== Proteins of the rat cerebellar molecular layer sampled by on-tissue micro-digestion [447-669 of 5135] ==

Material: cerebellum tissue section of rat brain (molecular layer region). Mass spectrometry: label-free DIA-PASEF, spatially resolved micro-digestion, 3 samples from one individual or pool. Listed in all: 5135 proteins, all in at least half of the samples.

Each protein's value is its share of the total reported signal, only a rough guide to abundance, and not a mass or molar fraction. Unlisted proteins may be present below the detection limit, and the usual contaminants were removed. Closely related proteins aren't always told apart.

{"gene": "Gstm7", "protein": "Glutathione S-transferase Mu 7", "share (ppm)": 370}
{"gene": "Sirt2", "protein": "NAD-dependent protein deacetylase sirtuin-2", "share (ppm)": 370}
{"gene": "Dnm3", "protein": "Dynamin-3", "share (ppm)": 370}
{"gene": "Ppp1r7", "protein": "Protein phosphatase 1 regulatory subunit 7", "share (ppm)": 370}
{"gene": "Rbmxrtl", "protein": "RNA-binding motif protein, X chromosome retrogene-like", "share (ppm)": 370}
{"gene": "Scn2a", "protein": "Sodium channel protein type 2 subunit alpha", "share (ppm)": 370}
{"gene": "Sri", "protein": "ADAM metallopeptidase domain 22", "share (ppm)": 360}
{"gene": "Uso1", "protein": "General vesicular transport factor p115", "share (ppm)": 360}
{"gene": "Mpp3", "protein": "MAGUK p55 subfamily member 3", "share (ppm)": 360}
{"gene": "Coro1c", "protein": "Coronin", "share (ppm)": 360}
{"gene": "Rps25", "protein": "Small ribosomal subunit protein eS25", "share (ppm)": 360}
{"gene": "Srcin1", "protein": "SRC kinase signaling inhibitor 1", "share (ppm)": 360}
{"gene": "Tmpo", "protein": "Lamina-associated polypeptide 2, isoform beta", "share (ppm)": 360}
{"gene": "Slc17a7", "protein": "Vesicular glutamate transporter 1", "share (ppm)": 360}
{"gene": "Adh5", "protein": "Alcohol dehydrogenase class-3", "share (ppm)": 360}
{"gene": "Fkbp4", "protein": "Peptidyl-prolyl cis-trans isomerase FKBP4", "share (ppm)": 360}
{"gene": "Lancl1", "protein": "Glutathione S-transferase LANCL1", "share (ppm)": 360}
{"gene": "Tnr", "protein": "Tenascin-R", "share (ppm)": 360}
{"gene": "Aars1", "protein": "Alanine--tRNA ligase, cytoplasmic", "share (ppm)": 360}
{"gene": "Gng3", "protein": "Guanine nucleotide-binding protein subunit gamma", "share (ppm)": 360}
{"gene": "Slc1a2", "protein": "Excitatory amino acid transporter 2", "share (ppm)": 360}
{"gene": "Kpnb1", "protein": "Importin subunit beta-1", "share (ppm)": 350}
{"gene": "Cct5", "protein": "T-complex protein 1 subunit epsilon", "share (ppm)": 350}
{"gene": "Plcb4", "protein": "1-phosphatidylinositol 4,5-bisphosphate phosphodiesterase beta-4", "share (ppm)": 350}
{"gene": "Ube2m", "protein": "Charged multivesicular body protein 2A", "share (ppm)": 350}
{"gene": "Svip", "protein": "Small VCP/p97-interacting protein", "share (ppm)": 350}
{"gene": "Rnh1", "protein": "Ribonuclease inhibitor", "share (ppm)": 350}
{"gene": "Atp6v1f", "protein": "V-type proton ATPase subunit F", "share (ppm)": 350}
{"gene": "Cltb", "protein": "Clathrin light chain B", "share (ppm)": 350}
{"gene": "Icmt", "protein": "Protein-S-isoprenylcysteine O-methyltransferase", "share (ppm)": 350}
{"gene": "Scp2", "protein": "Sterol carrier protein 2", "share (ppm)": 340}
{"gene": "Ppa1", "protein": "inorganic diphosphatase", "share (ppm)": 340}
{"gene": "Cox6b1", "protein": "", "share (ppm)": 340}
{"gene": "Ca2", "protein": "Carbonic anhydrase 2", "share (ppm)": 340}
{"gene": "Dpysl3", "protein": "Dihydropyrimidinase-related protein 3", "share (ppm)": 340}
{"gene": "Nsfl1c", "protein": "NSFL1 cofactor p47", "share (ppm)": 340}
{"gene": "Prkcg", "protein": "Protein kinase C gamma type", "share (ppm)": 340}
{"gene": "Eif5a", "protein": "Eukaryotic translation initiation factor 5A-1", "share (ppm)": 340}
{"gene": "Ndufa8", "protein": "NADH dehydrogenase [ubiquinone] 1 alpha subcomplex subunit 8", "share (ppm)": 340}
{"gene": "Mthfd1", "protein": "C-1-tetrahydrofolate synthase, cytoplasmic", "share (ppm)": 340}
{"gene": "Khsrp", "protein": "Far upstream element-binding protein 2", "share (ppm)": 340}
{"gene": "Gpd1", "protein": "Glycerol-3-phosphate dehydrogenase [NAD(+)], cytoplasmic", "share (ppm)": 340}
{"gene": "Marcks", "protein": "Myristoylated alanine-rich C-kinase substrate", "share (ppm)": 340}
{"gene": "Esd", "protein": "S-formylglutathione hydrolase", "share (ppm)": 340}
{"gene": "Myef2", "protein": "Myelin expression factor 2", "share (ppm)": 340}
{"gene": "Atp6v1d", "protein": "V-type proton ATPase subunit D", "share (ppm)": 330}
{"gene": "Ndufb7", "protein": "NADH dehydrogenase [ubiquinone] 1 beta subcomplex subunit 7", "share (ppm)": 330}
{"gene": "Slc12a2", "protein": "Solute carrier family 12 member 2", "share (ppm)": 330}
{"gene": "Psma7", "protein": "Proteasome subunit alpha type-7", "share (ppm)": 330}
{"gene": "Psip1", "protein": "PC4 and SFRS1-interacting protein", "share (ppm)": 330}
{"gene": "Anxa5", "protein": "Annexin A5", "share (ppm)": 330}
{"gene": "Eno1", "protein": "Alpha-enolase", "share (ppm)": 330}
{"gene": "Tkt", "protein": "Transketolase", "share (ppm)": 330}
{"gene": "Tst", "protein": "Thiosulfate sulfurtransferase", "share (ppm)": 320}
{"gene": "Ppp1cb", "protein": "Serine/threonine-protein phosphatase PP1-beta catalytic subunit", "share (ppm)": 320}
{"gene": "Slc8a2", "protein": "Sodium/calcium exchanger 2", "share (ppm)": 320}
{"gene": "Sfxn3", "protein": "Sideroflexin-3", "share (ppm)": 320}
{"gene": "Cap1", "protein": "Adenylyl cyclase-associated protein 1", "share (ppm)": 320}
{"gene": "Uchl1", "protein": "Ubiquitin carboxyl-terminal hydrolase isozyme L1", "share (ppm)": 320}
{"gene": "Plec", "protein": "Plectin", "share (ppm)": 320}
{"gene": "Slc27a1", "protein": "Long-chain fatty acid transport protein 1", "share (ppm)": 320}
{"gene": "Dnajc6", "protein": "Auxilin", "share (ppm)": 320}
{"gene": "Scrn1", "protein": "Secernin-1", "share (ppm)": 320}
{"gene": "Tpd52", "protein": "Tumor protein D52", "share (ppm)": 320}
{"gene": "Cct7", "protein": "T-complex protein 1 subunit eta", "share (ppm)": 320}
{"gene": "Arf5", "protein": "ADP-ribosylation factor 5", "share (ppm)": 320}
{"gene": "Pacs1", "protein": "Phosphofurin acidic cluster sorting protein 1", "share (ppm)": 320}
{"gene": "Cadps", "protein": "Calcium-dependent secretion activator 1", "share (ppm)": 320}
{"gene": "Agt", "protein": "Angiotensinogen", "share (ppm)": 310}
{"gene": "Ahsg", "protein": "Alpha-2-HS-glycoprotein", "share (ppm)": 310}
{"gene": "Dlg1", "protein": "Disks large homolog 1", "share (ppm)": 310}
{"gene": "6430548M08Rikl", "protein": "SBF1/SBF2 domain-containing protein", "share (ppm)": 310}
{"gene": "Ran", "protein": "GTP-binding nuclear protein Ran", "share (ppm)": 310}
{"gene": "Hnrnpl", "protein": "Heterogeneous nuclear ribonucleoprotein L", "share (ppm)": 310}
{"gene": "Atp8a1", "protein": "", "share (ppm)": 310}
{"gene": "Ndufv1", "protein": "NADH dehydrogenase [ubiquinone] flavoprotein 1, mitochondrial", "share (ppm)": 310}
{"gene": "Ptgr2", "protein": "Prostaglandin reductase 2", "share (ppm)": 310}
{"gene": "Rph3a", "protein": "Rabphilin-3A", "share (ppm)": 310}
{"gene": "AC098459.1", "protein": "", "share (ppm)": 310}
{"gene": "Aldh9a1", "protein": "4-trimethylaminobutyraldehyde dehydrogenase", "share (ppm)": 310}
{"gene": "Ncl", "protein": "Nucleolin", "share (ppm)": 310}
{"gene": "Arhgdia", "protein": "Rho GDP-dissociation inhibitor 1", "share (ppm)": 310}
{"gene": "Tomm70", "protein": "Mitochondrial import receptor subunit TOM70", "share (ppm)": 310}
{"gene": "Coro2b", "protein": "Coronin", "share (ppm)": 300}
{"gene": "Bcas1", "protein": "Breast carcinoma-amplified sequence 1 homolog", "share (ppm)": 300}
{"gene": "Aldh6a1", "protein": "Methylmalonate-semialdehyde/malonate-semialdehyde dehydrogenase [acylating], mitochondrial", "share (ppm)": 300}
{"gene": "Maoa", "protein": "Amine oxidase [flavin-containing] A", "share (ppm)": 300}
{"gene": "Cotl1", "protein": "Coactosin-like protein", "share (ppm)": 300}
{"gene": "Rab3c", "protein": "Ras-related protein Rab-3C", "share (ppm)": 300}
{"gene": "Ppp1r1b", "protein": "Protein phosphatase 1 regulatory subunit 1B", "share (ppm)": 300}
{"gene": "Gpr158", "protein": "Metabotropic glycine receptor", "share (ppm)": 300}
{"gene": "Add3", "protein": "Gamma-adducin", "share (ppm)": 300}
{"gene": "Rnpep", "protein": "Aminopeptidase B", "share (ppm)": 300}
{"gene": "Ndrg4", "protein": "Protein NDRG4", "share (ppm)": 300}
{"gene": "St13", "protein": "Hsc70-interacting protein", "share (ppm)": 300}
{"gene": "Ndufs7", "protein": "NADH dehydrogenase [ubiquinone] iron-sulfur protein 7, mitochondrial", "share (ppm)": 300}
{"gene": "Psmc5", "protein": "26S proteasome regulatory subunit 8", "share (ppm)": 300}
{"gene": "Canx", "protein": "Calnexin", "share (ppm)": 290}
{"gene": "Camk2a", "protein": "Calcium/calmodulin-dependent protein kinase type II subunit alpha", "share (ppm)": 290}
{"gene": "Atp5mg", "protein": "ATP synthase F(0) complex subunit g, mitochondrial", "share (ppm)": 290}
{"gene": "Tmsb4x", "protein": "Thymosin beta-4", "share (ppm)": 290}
{"gene": "Epb41l2", "protein": "Erythrocyte membrane protein band 4.1-like 2", "share (ppm)": 290}
{"gene": "Ncdn", "protein": "Neurochondrin", "share (ppm)": 290}
{"gene": "Sfxn1", "protein": "Sideroflexin-1", "share (ppm)": 290}
{"gene": "Macf1", "protein": "Microtubule-actin cross-linking factor 1", "share (ppm)": 290}
{"gene": "Ndufb4", "protein": "NADH dehydrogenase [ubiquinone] 1 beta subcomplex subunit 4", "share (ppm)": 290}
{"gene": "Syncrip", "protein": "Heterogeneous nuclear ribonucleoprotein Q", "share (ppm)": 290}
{"gene": "Farp1", "protein": "FERM, ARHGEF and pleckstrin domain-containing protein 1", "share (ppm)": 290}
{"gene": "Rtcb", "protein": "RNA-splicing ligase RtcB homolog", "share (ppm)": 290}
{"gene": "Atp5mk", "protein": "ATP synthase F(0) complex subunit k, mitochondrial", "share (ppm)": 290}
{"gene": "Dbnl", "protein": "Drebrin-like protein", "share (ppm)": 290}
{"gene": "Actr3", "protein": "Actin-related protein 3", "share (ppm)": 290}
{"gene": "Pdhx", "protein": "Dihydrolipoamide acetyltransferase component of pyruvate dehydrogenase complex", "share (ppm)": 280}
{"gene": "Ndufs4", "protein": "NADH dehydrogenase [ubiquinone] iron-sulfur protein 4, mitochondrial", "share (ppm)": 280}
{"gene": "Mapre2", "protein": "Microtubule-associated protein RP/EB family member 2", "share (ppm)": 280}
{"gene": "Rab11b", "protein": "Ras-related protein Rab-11B", "share (ppm)": 280}
{"gene": "Oxct1", "protein": "Succinyl-CoA:3-ketoacid coenzyme A transferase 1, mitochondrial", "share (ppm)": 280}
{"gene": "Ttyh1", "protein": "Protein tweety homolog 1", "share (ppm)": 280}
{"gene": "Hprt1", "protein": "Hypoxanthine-guanine phosphoribosyltransferase", "share (ppm)": 280}
{"gene": "Rap1gds1", "protein": "Rap1 GTPase-GDP dissociation stimulator 1", "share (ppm)": 280}
{"gene": "Dpp6", "protein": "A-type potassium channel modulatory protein DPP6", "share (ppm)": 280}
{"gene": "Gap43", "protein": "Neuromodulin", "share (ppm)": 280}
{"gene": "Mtpn", "protein": "Myotrophin", "share (ppm)": 280}
{"gene": "Get3", "protein": "ATPase Get3", "share (ppm)": 280}
{"gene": "Sarnp", "protein": "SAP domain-containing ribonucleoprotein", "share (ppm)": 280}
{"gene": "Psmc3", "protein": "26S proteasome regulatory subunit 6A", "share (ppm)": 280}
{"gene": "Flot1", "protein": "Flotillin-1", "share (ppm)": 280}
{"gene": "Nedd4l", "protein": "E3 ubiquitin-protein ligase NEDD4-like", "share (ppm)": 280}
{"gene": "Grm1", "protein": "Metabotropic glutamate receptor 1", "share (ppm)": 270}
{"gene": "Fasn", "protein": "Fatty acid synthase", "share (ppm)": 270}
{"gene": "Csnk2a1", "protein": "Casein kinase II subunit alpha", "share (ppm)": 270}
{"gene": "Trim3", "protein": "Tripartite motif-containing protein 3", "share (ppm)": 270}
{"gene": "Hsph1", "protein": "Heat shock protein 105 kDa", "share (ppm)": 270}
{"gene": "Psmb2", "protein": "Proteasome subunit beta type-2", "share (ppm)": 270}
{"gene": "Fau", "protein": "Small ribosomal subunit protein eS30", "share (ppm)": 270}
{"gene": "Lin7a", "protein": "Protein lin-7 homolog A", "share (ppm)": 270}
{"gene": "A1i3", "protein": "Alpha-1-inhibitor 3", "share (ppm)": 270}
{"gene": "Pcbp1", "protein": "Poly(rC) binding protein 1", "share (ppm)": 270}
{"gene": "Ptpn11", "protein": "Tyrosine-protein phosphatase non-receptor type 11", "share (ppm)": 270}
{"gene": "Ndufa7", "protein": "NADH dehydrogenase [ubiquinone] 1 alpha subcomplex subunit 7", "share (ppm)": 270}
{"gene": "Acsbg1", "protein": "Long-chain-fatty-acid--CoA ligase ACSBG1", "share (ppm)": 270}
{"gene": "Rps3a", "protein": "Small ribosomal subunit protein eS1", "share (ppm)": 270}
{"gene": "Atp6v1g2", "protein": "V-type proton ATPase subunit G", "share (ppm)": 270}
{"gene": "Cadps2", "protein": "Calcium dependent secretion activator 2", "share (ppm)": 270}
{"gene": "Hgs", "protein": "Hepatocyte growth factor-regulated tyrosine kinase substrate", "share (ppm)": 270}
{"gene": "Map1lc3a", "protein": "Microtubule-associated protein 1 light chain 3 alpha", "share (ppm)": 270}
{"gene": "Psmc1", "protein": "26S proteasome regulatory subunit 4", "share (ppm)": 260}
{"gene": "Rab33b", "protein": "small monomeric GTPase", "share (ppm)": 260}
{"gene": "Bsg", "protein": "Basigin", "share (ppm)": 260}
{"gene": "Rplp0", "protein": "Large ribosomal subunit protein uL10", "share (ppm)": 260}
{"gene": "Idh3g", "protein": "Isocitrate dehydrogenase [NAD] subunit gamma 1, mitochondrial", "share (ppm)": 260}
{"gene": "Mapk3", "protein": "Mitogen-activated protein kinase 3", "share (ppm)": 260}
{"gene": "Ubcl1", "protein": "Ubiquitin C like 1", "share (ppm)": 260}
{"gene": "Prkcsh", "protein": "Glucosidase 2 subunit beta", "share (ppm)": 260}
{"gene": "Ndufa9", "protein": "NADH dehydrogenase [ubiquinone] 1 alpha subcomplex subunit 9, mitochondrial", "share (ppm)": 260}
{"gene": "Hnrnph2", "protein": "Heterogeneous nuclear ribonucleoprotein H2", "share (ppm)": 260}
{"gene": "Septin11", "protein": "Septin-11", "share (ppm)": 260}
{"gene": "Sec22b", "protein": "Vesicle-trafficking protein SEC22b", "share (ppm)": 260}
{"gene": "Rpl7a", "protein": "Large ribosomal subunit protein eL8", "share (ppm)": 260}
{"gene": "Scn1b", "protein": "Sodium channel regulatory subunit beta-1", "share (ppm)": 260}
{"gene": "Agl", "protein": "Glycogen debranching enzyme", "share (ppm)": 260}
{"gene": "Kcnc3", "protein": "Potassium voltage-gated channel subfamily C member 3", "share (ppm)": 260}
{"gene": "Nfasc", "protein": "Neurofascin", "share (ppm)": 260}
{"gene": "Vps26b", "protein": "VPS26 retromer complex component B", "share (ppm)": 250}
{"gene": "Slc1a4", "protein": "Amino acid transporter", "share (ppm)": 250}
{"gene": "Pcmt1", "protein": "Protein-L-isoaspartate(D-aspartate) O-methyltransferase", "share (ppm)": 250}
{"gene": "Eci1", "protein": "Enoyl-CoA delta isomerase 1, mitochondrial", "share (ppm)": 250}
{"gene": "Acsl6", "protein": "Long-chain-fatty-acid--CoA ligase 6", "share (ppm)": 250}
{"gene": "Slc4a1", "protein": "Band 3 anion transport protein", "share (ppm)": 250}
{"gene": "Pea15", "protein": "Astrocytic phosphoprotein PEA-15", "share (ppm)": 250}
{"gene": "Kgd4", "protein": "RCG44686, isoform CRA_a", "share (ppm)": 250}
{"gene": "Rhot1", "protein": "Ras homolog gene family member T1", "share (ppm)": 250}
{"gene": "Prkar1a", "protein": "cAMP-dependent protein kinase type I-alpha regulatory subunit", "share (ppm)": 250}
{"gene": "Smap1", "protein": "Small ArfGAP 1", "share (ppm)": 250}
{"gene": "Itpka", "protein": "Inositol-trisphosphate 3-kinase A", "share (ppm)": 250}
{"gene": "Pabpc1l2b", "protein": "Poly(A) binding protein, cytoplasmic 1-like 2A", "share (ppm)": 250}
{"gene": "Coro1a", "protein": "Coronin-1A", "share (ppm)": 250}
{"gene": "ENSRNOG00000065234", "protein": "", "share (ppm)": 250}
{"gene": "Gabra6", "protein": "Gamma-aminobutyric acid receptor subunit alpha-6", "share (ppm)": 240}
{"gene": "Nudt3", "protein": "Diphosphoinositol polyphosphate phosphohydrolase 1", "share (ppm)": 240}
{"gene": "Akr7a2", "protein": "Aflatoxin B1 aldehyde reductase member 2", "share (ppm)": 240}
{"gene": "Slc20a2", "protein": "Sodium-dependent phosphate transporter 2", "share (ppm)": 240}
{"gene": "Fus", "protein": "", "share (ppm)": 240}
{"gene": "Nos1", "protein": "Nitric oxide synthase 1", "share (ppm)": 240}
{"gene": "Sptb", "protein": "Spectrin beta chain", "share (ppm)": 240}
{"gene": "Kif1a", "protein": "Kinesin-like protein KIF1A", "share (ppm)": 240}
{"gene": "Atp2a3", "protein": "Sarcoplasmic/endoplasmic reticulum calcium ATPase 3", "share (ppm)": 240}
{"gene": "Myo5a", "protein": "Unconventional myosin-Va", "share (ppm)": 240}
{"gene": "Pabpc1", "protein": "Polyadenylate-binding protein 1", "share (ppm)": 240}
{"gene": "Taldo1", "protein": "Transaldolase", "share (ppm)": 240}
{"gene": "Plpp3", "protein": "Phospholipid phosphatase 3", "share (ppm)": 240}
{"gene": "Pnp", "protein": "Purine nucleoside phosphorylase", "share (ppm)": 240}
{"gene": "Cse1l", "protein": "Exportin-2", "share (ppm)": 240}
{"gene": "Ddx3x", "protein": "RNA helicase", "share (ppm)": 240}
{"gene": "Rab18", "protein": "Ras-related protein Rab-18", "share (ppm)": 240}
{"gene": "P4hb", "protein": "Protein disulfide-isomerase", "share (ppm)": 240}
{"gene": "ATP8", "protein": "", "share (ppm)": 240}
{"gene": "Dmxl2", "protein": "Dmx-like 2", "share (ppm)": 230}
{"gene": "Psmd11", "protein": "26S proteasome non-ATPase regulatory subunit 11", "share (ppm)": 230}
{"gene": "Dync1li2", "protein": "Cytoplasmic dynein 1 light intermediate chain 2", "share (ppm)": 230}
{"gene": "Pcbp2", "protein": "Pcbp2 protein", "share (ppm)": 230}
{"gene": "Ampd2", "protein": "AMP deaminase 2", "share (ppm)": 230}
{"gene": "Ube2d3", "protein": "Ubiquitin-conjugating enzyme E2 D3", "share (ppm)": 230}
{"gene": "Dync1li1", "protein": "Cytoplasmic dynein 1 light intermediate chain 1", "share (ppm)": 230}
{"gene": "Hsd17b4", "protein": "Peroxisomal multifunctional enzyme type 2", "share (ppm)": 230}
{"gene": "Fam98b", "protein": "", "share (ppm)": 230}
{"gene": "Rps6", "protein": "Small ribosomal subunit protein eS6", "share (ppm)": 230}
{"gene": "Gdap1l1", "protein": "Ganglioside-induced differentiation-associated protein 1-like 1 (Predicted)", "share (ppm)": 230}
{"gene": "Capzb", "protein": "F-actin-capping protein subunit beta", "share (ppm)": 230}
{"gene": "Pdap1", "protein": "28 kDa heat- and acid-stable phosphoprotein", "share (ppm)": 230}
{"gene": "Eci2", "protein": "Enoyl-CoA delta isomerase 2", "share (ppm)": 230}
{"gene": "Actr1b", "protein": "Beta-centractin", "share (ppm)": 230}
{"gene": "Cttn", "protein": "Src substrate cortactin", "share (ppm)": 230}
{"gene": "Twf1", "protein": "Twinfilin-1", "share (ppm)": 230}
{"gene": "Rpl27a", "protein": "Large ribosomal subunit protein uL15", "share (ppm)": 230}
{"gene": "Btbd17", "protein": "BTB/POZ domain-containing protein 17", "share (ppm)": 230}
{"gene": "Setd7", "protein": "Histone-lysine N-methyltransferase SETD7", "share (ppm)": 230}
{"gene": "Gstp1", "protein": "Glutathione S-transferase P", "share (ppm)": 230}
{"gene": "Tmed10", "protein": "Transmembrane emp24 domain-containing protein 10", "share (ppm)": 230}
{"gene": "Rps3", "protein": "Small ribosomal subunit protein uS3", "share (ppm)": 230}
{"gene": "Rgs7", "protein": "Regulator of G-protein signaling 7", "share (ppm)": 230}
{"gene": "Gatd3a", "protein": "Glutamine amidotransferase class 1 domain containing 3A", "share (ppm)": 220}
{"gene": "Srsf7", "protein": "Serine and arginine rich splicing factor 7", "share (ppm)": 220}